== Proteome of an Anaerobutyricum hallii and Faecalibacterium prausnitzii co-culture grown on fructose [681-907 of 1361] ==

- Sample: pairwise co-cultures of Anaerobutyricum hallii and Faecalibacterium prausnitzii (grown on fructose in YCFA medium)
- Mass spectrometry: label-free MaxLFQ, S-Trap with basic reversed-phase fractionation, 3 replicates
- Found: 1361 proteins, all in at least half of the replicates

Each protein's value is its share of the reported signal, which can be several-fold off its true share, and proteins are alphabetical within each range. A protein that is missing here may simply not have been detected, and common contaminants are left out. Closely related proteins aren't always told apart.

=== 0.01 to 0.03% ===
gene_or_accession,protein_name,matched_species
WP_005928399.1,aldo/keto reductase,Faecalibacterium prausnitzii
WP_005928440.1,3-dehydroquinate synthase,Faecalibacterium prausnitzii
WP_005928516.1,Sapep family Mn(2+)-dependent dipeptidase,Faecalibacterium prausnitzii
WP_005928713.1,patatin-like phospholipase family protein,Faecalibacterium prausnitzii
WP_005928855.1,ornithine carbamoyltransferase,Faecalibacterium prausnitzii
WP_005928866.1,bifunctional glutamate N-acetyltransferase/amino-acid acetyltransferase ArgJ,Faecalibacterium prausnitzii
WP_005928911.1,alpha/beta hydrolase,Faecalibacterium prausnitzii
WP_005929026.1,efflux RND transporter permease subunit,Faecalibacterium prausnitzii
WP_005929099.1,NUDIX hydrolase,Faecalibacterium prausnitzii
WP_005929178.1,ParA family protein,Faecalibacterium prausnitzii
WP_005929222.1,AAA family ATPase,Faecalibacterium prausnitzii
WP_005929245.1,hypothetical protein,Faecalibacterium prausnitzii
WP_005929262.1,DEAD/DEAH box helicase,Faecalibacterium prausnitzii
WP_005929339.1,ornithine carbamoyltransferase,Faecalibacterium prausnitzii
WP_005929550.1,toxin-antitoxin system antitoxin component,Faecalibacterium prausnitzii
WP_005930007.1,alanine racemase,Faecalibacterium prausnitzii
WP_005930152.1,aminotransferase class V-fold PLP-dependent enzyme,Faecalibacterium prausnitzii
WP_005930427.1,DUF5046 domain-containing protein,Faecalibacterium prausnitzii
WP_005930465.1,2-hydroxyglutaryl-CoA dehydratase,Faecalibacterium prausnitzii
WP_005930594.1,DUF4981 domain-containing protein,Faecalibacterium prausnitzii
WP_005930633.1,SAM-dependent DNA methyltransferase,Faecalibacterium prausnitzii
WP_005930988.1,Trk system potassium transporter TrkA,Faecalibacterium prausnitzii
WP_005931038.1,transcriptional regulator,Faecalibacterium prausnitzii
WP_005931054.1,S-ribosylhomocysteine lyase,Faecalibacterium prausnitzii
WP_005931309.1,DegV family protein,Faecalibacterium prausnitzii
WP_005931562.1,ATP-dependent zinc metalloprotease FtsH,Faecalibacterium prausnitzii
WP_005931608.1,type II restriction endonuclease NgoMIV,Faecalibacterium prausnitzii
WP_005931664.1,ABC transporter substrate-binding protein,Faecalibacterium prausnitzii
WP_005931771.1,ABC transporter ATP-binding protein,Faecalibacterium prausnitzii
WP_005931794.1,transporter substrate-binding domain-containing protein,Faecalibacterium prausnitzii
WP_005931833.1,Cof-type HAD-IIB family hydrolase,Faecalibacterium prausnitzii
WP_005931873.1,hypothetical protein,Faecalibacterium prausnitzii
WP_005931901.1,cyclic pyranopterin monophosphate synthase MoaC,Faecalibacterium prausnitzii
WP_005932030.1,carboxylesterase family protein,Faecalibacterium prausnitzii
WP_005932117.1,class I SAM-dependent RNA methyltransferase,Faecalibacterium prausnitzii
WP_005932195.1,phosphoribosylglycinamide formyltransferase,Faecalibacterium prausnitzii
WP_005932211.1,rRNA pseudouridine synthase,Faecalibacterium prausnitzii
WP_005932315.1,magnesium transporter,Faecalibacterium prausnitzii
WP_005932324.1,NfeD family protein,Faecalibacterium prausnitzii
WP_005932703.1,Stk1 family PASTA domain-containing Ser/Thr kinase,Faecalibacterium prausnitzii
WP_005932934.1,hypothetical protein,Faecalibacterium prausnitzii
WP_005932946.1,hypothetical protein,Faecalibacterium prausnitzii
WP_005932970.1,polyamine aminopropyltransferase,Faecalibacterium prausnitzii
WP_005933096.1,4Fe-4S dicluster domain-containing protein,Faecalibacterium prausnitzii
WP_005933420.1,hypothetical protein,Faecalibacterium prausnitzii
WP_005933838.1,homoserine dehydrogenase,Faecalibacterium prausnitzii
WP_005933975.1,Hsp20/alpha crystallin family protein,Faecalibacterium prausnitzii
WP_005934091.1,alpha-glucosidase,Faecalibacterium prausnitzii
WP_005934198.1,arginine repressor ArgR,Faecalibacterium prausnitzii
WP_005934257.1,,Faecalibacterium prausnitzii
WP_005934361.1,polyphosphate kinase 1,Faecalibacterium prausnitzii
WP_005934430.1,YhcH/YjgK/YiaL family protein,Faecalibacterium prausnitzii
WP_005934432.1,ROK family protein,Faecalibacterium prausnitzii
WP_005934447.1,GntR family transcriptional regulator,Faecalibacterium prausnitzii
WP_005934485.1,CYTH domain-containing protein,Faecalibacterium prausnitzii
WP_005934487.1,class I SAM-dependent rRNA methyltransferase,Faecalibacterium prausnitzii
WP_005934580.1,O-acetylhomoserine aminocarboxypropyltransferase/cysteine synthase,Faecalibacterium prausnitzii
WP_005934594.1,DUF262 domain-containing protein,Faecalibacterium prausnitzii
WP_005934710.1,alanyl-tRNA editing protein,Faecalibacterium prausnitzii
WP_005934848.1,anaerobic ribonucleoside-triphosphate reductase,Faecalibacterium prausnitzii
WP_005934946.1,glycoside hydrolase family 28 protein,Faecalibacterium prausnitzii
WP_005934947.1,glycosyl hydrolase family 88,Faecalibacterium prausnitzii
WP_005934949.1,hypothetical protein,Faecalibacterium prausnitzii
WP_005934960.1,hypothetical protein,Faecalibacterium prausnitzii
WP_005935013.1,hypothetical protein,Faecalibacterium prausnitzii
WP_005935190.1,ABC transporter ATP-binding protein,Faecalibacterium prausnitzii
WP_005935229.1,hypothetical protein,Faecalibacterium prausnitzii
WP_005935323.1,hypothetical protein,Faecalibacterium prausnitzii
WP_005935416.1,hypothetical protein,Faecalibacterium prausnitzii
WP_005935536.1,phosphate acyltransferase PlsX,Faecalibacterium prausnitzii
WP_005935603.1,aminotransferase class I/II-fold pyridoxal phosphate-dependent enzyme,Faecalibacterium prausnitzii
WP_005935658.1,nitroreductase family protein,Faecalibacterium prausnitzii
WP_005936130.1,AAA family ATPase,Faecalibacterium prausnitzii
WP_005936151.1,deoxynucleoside kinase,Faecalibacterium prausnitzii
WP_005936530.1,,Faecalibacterium prausnitzii
WP_005936533.1,GNAT family N-acetyltransferase,Faecalibacterium prausnitzii
WP_021907271.1,basic amino acid ABC transporter substrate-binding protein,Anaerobutyricum hallii
WP_021907914.1,adenylosuccinate lyase,Anaerobutyricum hallii
WP_035393233.1,stage 0 sporulation family protein,Faecalibacterium prausnitzii
WP_035393312.1,tRNA 2-thiouridine(34) synthase MnmA,Faecalibacterium prausnitzii
WP_035393693.1,peptidase M16,Faecalibacterium prausnitzii
WP_035393701.1,ROK family protein,Faecalibacterium prausnitzii
WP_035393714.1,sugar phosphate isomerase/epimerase,Faecalibacterium prausnitzii
WP_035393719.1,DNA polymerase III subunit gamma/tau,Faecalibacterium prausnitzii
WP_035393742.1,Gfo/Idh/MocA family oxidoreductase,Faecalibacterium prausnitzii
WP_035393907.1,ATP-binding cassette domain-containing protein,Faecalibacterium prausnitzii
WP_035394006.1,Zn-dependent alcohol dehydrogenase,Faecalibacterium prausnitzii
WP_035394063.1,peptide chain release factor 1,Faecalibacterium prausnitzii
WP_035394417.1,cysteine hydrolase,Faecalibacterium prausnitzii
WP_035394439.1,TlyA family RNA methyltransferase,Faecalibacterium prausnitzii
WP_035394446.1,PhoH family protein,Faecalibacterium prausnitzii
WP_035394619.1,"lysozyme M1 (1,4-beta-N-acetylmuramidase)",Faecalibacterium prausnitzii
WP_035394648.1,type 1 glutamine amidotransferase-like domain-containing protein,Faecalibacterium prausnitzii
WP_035394827.1,rubrerythrin family protein,Faecalibacterium prausnitzii
WP_050762812.1,dihydropteroate synthase,Faecalibacterium prausnitzii
WP_096238846.1,Fe-S-containing hydro-lyase,Anaerobutyricum hallii
WP_096238863.1,glutamate--tRNA ligase,Anaerobutyricum hallii
WP_096238916.1,serine--tRNA ligase,Anaerobutyricum hallii
WP_096238961.1,single-stranded DNA-binding protein,Anaerobutyricum hallii
WP_096239010.1,threonine--tRNA ligase,Anaerobutyricum hallii
WP_096239021.1,phenylalanine--tRNA ligase subunit beta,Anaerobutyricum hallii
WP_096239070.1,PTS transporter subunit EIIA,Anaerobutyricum hallii
WP_096239088.1,ABC transporter substrate-binding protein,Anaerobutyricum hallii
WP_096239098.1,peptide chain release factor 1,Anaerobutyricum hallii
WP_096239185.1,ABC transporter substrate-binding protein,Anaerobutyricum hallii
WP_096239388.1,carbamoyl-phosphate synthase large subunit,Anaerobutyricum hallii
WP_096239391.1,LL-diaminopimelate aminotransferase,Anaerobutyricum hallii
WP_096239481.1,ABC transporter substrate-binding protein,Anaerobutyricum hallii
WP_096239518.1,ribulokinase,Anaerobutyricum hallii
WP_096239812.1,FprA family A-type flavoprotein,Anaerobutyricum hallii
WP_096239873.1,glutamine synthetase type III,Anaerobutyricum hallii
WP_096240846.1,histidine--tRNA ligase,Anaerobutyricum hallii
WP_096241300.1,diol dehydratase reactivase subunit alpha,Anaerobutyricum hallii
WP_096241539.1,"UDP-N-acetylmuramoyl-L-alanyl-D-glutamate--2,6-diaminopimelate ligase",Anaerobutyricum hallii
WP_097770458.1,Cof-type HAD-IIB family hydrolase,Faecalibacterium prausnitzii
WP_097770595.1,amidophosphoribosyltransferase,Faecalibacterium prausnitzii
WP_097772201.1,threonylcarbamoyl-AMP synthase,Faecalibacterium prausnitzii
WP_099357186.1,lipase,Faecalibacterium prausnitzii
WP_099357193.1,molybdopterin dehydrogenase,Faecalibacterium prausnitzii
WP_099357233.1,aldo/keto reductase,Faecalibacterium prausnitzii
WP_099357235.1,pyridoxamine kinase,Faecalibacterium prausnitzii
WP_099357290.1,YgiQ family radical SAM protein,Faecalibacterium prausnitzii
WP_099357293.1,TPM domain-containing protein,Faecalibacterium prausnitzii
WP_099357312.1,molybdopterin molybdotransferase MoeA,Faecalibacterium prausnitzii
WP_099357316.1,UDP-galactopyranose mutase,Faecalibacterium prausnitzii
WP_163397092.1,hypothetical protein,Faecalibacterium prausnitzii

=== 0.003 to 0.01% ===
gene_or_accession,name,organism
WP_002575858.1,helix-turn-helix transcriptional regulator,Faecalibacterium prausnitzii
WP_002596328.1,type II toxin-antitoxin system YafQ family toxin,Faecalibacterium prausnitzii
WP_005928686.1,twin-arginine translocation signal domain-containing protein,Faecalibacterium prausnitzii
WP_005928993.1,"L-serine ammonia-lyase, iron-sulfur-dependent, subunit beta",Faecalibacterium prausnitzii
WP_005929049.1,16S rRNA (cytidine(1402)-2'-O)-methyltransferase,Faecalibacterium prausnitzii
WP_005929060.1,gamma carbonic anhydrase family protein,Faecalibacterium prausnitzii
WP_005929259.1,heavy metal-binding domain-containing protein,Faecalibacterium prausnitzii
WP_005929314.1,Bax inhibitor-1/YccA family protein,Faecalibacterium prausnitzii
WP_005929331.1,flavin reductase family protein,Faecalibacterium prausnitzii
WP_005929346.1,dihydroxy-acid dehydratase,Faecalibacterium prausnitzii
WP_005929450.1,ABC transporter ATP-binding protein,Faecalibacterium prausnitzii
WP_005929453.1,ABC transporter ATP-binding protein,Faecalibacterium prausnitzii
WP_005929471.1,phosphoglycerate dehydrogenase,Faecalibacterium prausnitzii
WP_005929682.1,hypothetical protein,Faecalibacterium prausnitzii
WP_005929834.1,GTP pyrophosphokinase family protein,Faecalibacterium prausnitzii
WP_005929847.1,BREX-1 system adenine-specific DNA-methyltransferase PglX,Faecalibacterium prausnitzii
WP_005930493.1,hypothetical protein,Faecalibacterium prausnitzii
WP_005930997.1,ABC transporter permease,Faecalibacterium prausnitzii
WP_005931024.1,M23 family metallopeptidase,Faecalibacterium prausnitzii
WP_005931030.1,NAD(+) synthase,Faecalibacterium prausnitzii
WP_005931348.1,ABC transporter ATP-binding protein,Faecalibacterium prausnitzii
WP_005931366.1,ABC transporter substrate-binding protein,Faecalibacterium prausnitzii
WP_005931509.1,tRNA (adenosine(37)-N6)-threonylcarbamoyltransferase complex dimerization subunit type 1 TsaB,Faecalibacterium prausnitzii
WP_005931522.1,hypothetical protein,Faecalibacterium prausnitzii
WP_005931641.1,6-phospho-beta-glucosidase,Faecalibacterium prausnitzii
WP_005931767.1,ABC transporter permease,Faecalibacterium prausnitzii
WP_005931907.1,molybdopterin-guanine dinucleotide biosynthesis protein B,Faecalibacterium prausnitzii
WP_005932044.1,nucleoid-associated protein,Faecalibacterium prausnitzii
WP_005932176.1,DUF3783 domain-containing protein,Faecalibacterium prausnitzii
WP_005932337.1,U32 family peptidase,Faecalibacterium prausnitzii
WP_005932346.1,septum formation inhibitor Maf,Faecalibacterium prausnitzii
WP_005932634.1,heavy metal translocating P-type ATPase,Faecalibacterium prausnitzii
WP_005932700.1,23S rRNA (adenine(2503)-C(2))-methyltransferase RlmN,Faecalibacterium prausnitzii
WP_005932819.1,spermidine/putrescine ABC transporter substrate-binding protein,Faecalibacterium prausnitzii
WP_005932854.1,GNAT family N-acetyltransferase,Faecalibacterium prausnitzii
WP_005932875.1,class I SAM-dependent methyltransferase,Faecalibacterium prausnitzii
WP_005933052.1,TlpA family protein disulfide reductase,Faecalibacterium prausnitzii
WP_005933106.1,transcription repressor NadR,Faecalibacterium prausnitzii
WP_005933113.1,topoisomerase IV,Faecalibacterium prausnitzii
WP_005933129.1,hypothetical protein,Faecalibacterium prausnitzii
WP_005933147.1,asparagine synthase B,Faecalibacterium prausnitzii
WP_005933447.1,nucleoside kinase,Faecalibacterium prausnitzii
WP_005933909.1,glutamate synthase subunit beta,Faecalibacterium prausnitzii
WP_005933951.1,prolipoprotein diacylglyceryl transferase,Faecalibacterium prausnitzii
WP_005933954.1,insulinase family protein,Faecalibacterium prausnitzii
WP_005934201.1,DNA repair protein RecN,Faecalibacterium prausnitzii
WP_005934358.1,TIGR03960 family B12-binding radical SAM protein,Faecalibacterium prausnitzii
WP_005934492.1,glutamine synthetase,Faecalibacterium prausnitzii
WP_005934522.1,hypothetical protein,Faecalibacterium prausnitzii
WP_005934524.1,Rrf2 family transcriptional regulator,Faecalibacterium prausnitzii
WP_005934694.1,hypothetical protein,Faecalibacterium prausnitzii
WP_005934810.1,DNA-3-methyladenine glycosylase I,Faecalibacterium prausnitzii
WP_005934840.1,hypothetical protein,Faecalibacterium prausnitzii
WP_005934925.1,fibronectin/fibrinogen-binding protein,Faecalibacterium prausnitzii
WP_005934961.1,glycosyltransferase,Faecalibacterium prausnitzii
WP_005935539.1,methylenetetrahydrofolate--tRNA-(uracil(54)-C(5))-methyltransferase (FADH(2)-oxidizing) TrmFO,Faecalibacterium prausnitzii
WP_005935595.1,hypothetical protein,Faecalibacterium prausnitzii
WP_005935600.1,4-(cytidine 5'-diphospho)-2-C-methyl-D-erythritol kinase,Faecalibacterium prausnitzii
WP_005936432.1,AAA family ATPase,Faecalibacterium prausnitzii
WP_005936523.1,Lrp/AsnC family transcriptional regulator,Faecalibacterium prausnitzii
WP_021907010.1,diol dehydratase reactivase subunit alpha,Anaerobutyricum hallii
WP_035393196.1,16S rRNA (uracil(1498)-N(3))-methyltransferase,Faecalibacterium prausnitzii
WP_035393253.1,tRNA glutamyl-Q(34) synthetase GluQRS,Faecalibacterium prausnitzii
WP_035393303.1,dCMP deaminase family protein,Faecalibacterium prausnitzii
WP_035393680.1,DNA polymerase I,Faecalibacterium prausnitzii
WP_035394041.1,ribosome small subunit-dependent GTPase A,Faecalibacterium prausnitzii
WP_035394152.1,Dabb family protein,Faecalibacterium prausnitzii
WP_035394230.1,TetR family transcriptional regulator,Faecalibacterium prausnitzii
WP_035394343.1,23S rRNA (uracil(1939)-C(5))-methyltransferase RlmD,Faecalibacterium prausnitzii
WP_035394516.1,polysaccharide biosynthesis protein,Faecalibacterium prausnitzii
WP_035394634.1,serine dehydratase subunit alpha family protein,Faecalibacterium prausnitzii
WP_035394849.1,glycosyl transferase,Faecalibacterium prausnitzii
WP_035394907.1,ACT domain-containing protein,Faecalibacterium prausnitzii
WP_035394927.1,ATP-binding domain-containing protein,Faecalibacterium prausnitzii
WP_035395021.1,sugar kinase,Faecalibacterium prausnitzii
WP_050762765.1,helix-turn-helix transcriptional regulator,Faecalibacterium prausnitzii
WP_082210776.1,alpha/beta hydrolase,Faecalibacterium prausnitzii
WP_082210781.1,cell division ATP-binding protein FtsE,Faecalibacterium prausnitzii
WP_096238977.1,precorrin-4 C(11)-methyltransferase,Anaerobutyricum hallii
WP_096239076.1,3-methyl-2-oxobutanoate hydroxymethyltransferase,Anaerobutyricum hallii
WP_096239080.1,proline--tRNA ligase,Anaerobutyricum hallii
WP_096239596.1,alanine--tRNA ligase,Anaerobutyricum hallii
WP_096240410.1,nucleotide exchange factor GrpE,Anaerobutyricum hallii
WP_096240414.1,30S ribosomal protein S20,Anaerobutyricum hallii
WP_096240523.1,23S rRNA (guanosine(2251)-2'-O)-methyltransferase RlmB,Anaerobutyricum hallii
WP_096240715.1,oxaloacetate decarboxylase subunit alpha,Anaerobutyricum hallii
WP_096240959.1,aminoacyl-histidine dipeptidase,Anaerobutyricum hallii
WP_096241173.1,sugar ABC transporter ATP-binding protein,Anaerobutyricum hallii
WP_096241244.1,UDP-galactopyranose mutase,Anaerobutyricum hallii
WP_096241359.1,hypothetical protein,Anaerobutyricum hallii
WP_096241404.1,50S ribosomal protein L9,Anaerobutyricum hallii
WP_097770577.1,cyclodeaminase/cyclohydrolase family protein,Faecalibacterium prausnitzii
WP_097771968.1,NAD(+)/NADH kinase,Faecalibacterium prausnitzii
WP_099357178.1,ABC transporter ATP-binding protein,Faecalibacterium prausnitzii
WP_099357234.1,tRNA (N(6)-L-threonylcarbamoyladenosine(37)-C(2))-methylthiotransferase MtaB,Faecalibacterium prausnitzii
WP_099357268.1,hypothetical protein,Faecalibacterium prausnitzii
WP_099357288.1,CocE/NonD family hydrolase,Faecalibacterium prausnitzii
WP_099357298.1,DUF1934 domain-containing protein,Faecalibacterium prausnitzii
WP_099357299.1,excinuclease ABC subunit UvrA,Faecalibacterium prausnitzii
WP_099357325.1,sodium ion-translocating decarboxylase subunit beta,Faecalibacterium prausnitzii
WP_163397094.1,ABC transporter ATP-binding protein,Faecalibacterium prausnitzii